== Pseudomonas putida PP_1519 – Lipoprotein ==

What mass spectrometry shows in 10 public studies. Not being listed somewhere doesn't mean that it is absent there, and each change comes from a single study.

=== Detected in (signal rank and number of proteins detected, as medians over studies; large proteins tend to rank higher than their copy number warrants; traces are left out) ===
- cultured cells: rank 1200 of 2100 (10 studies, middle half 1200 to 1300)

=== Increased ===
- Pseudomonas putida KT2440 CRISPRi strains engineered for isoprenol production; CRISPRi PP_0368+PP_0751+PP_0812 vs control strain: 1.8× (n=3)
- Pseudomonas putida KT2440 CRISPRi strains engineered for isoprenol production; CRISPRi PP_0368+PP_0751+PP_4189 vs control strain: 1.5× (n=3)
- Pseudomonas putida KT2440 CRISPRi strains engineered for isoprenol production; CRISPRi PP_0368+PP_0812+PP_0814 vs control strain: 2.1× (n=3)
- Pseudomonas putida KT2440 CRISPRi strains engineered for isoprenol production; CRISPRi PP_0751+PP_4191 vs control strain: 1.5× (n=3); this study has 3 more such comparisons